dy Dusky, Drosophila melanogaster

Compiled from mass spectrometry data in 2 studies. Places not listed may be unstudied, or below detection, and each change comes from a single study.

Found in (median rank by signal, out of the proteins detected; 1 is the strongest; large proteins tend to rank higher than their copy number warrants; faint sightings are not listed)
head | no. 2600 of 5300 (1 study)

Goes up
P. entomophila infection (16 h) vs uninfected — dissected guts of adult male Drosophila melanogaster — 1.7-fold (n=5)
P. entomophila infection (16 h) vs uninfected — dissected guts of adult female Drosophila melanogaster — 1.9-fold (n=5)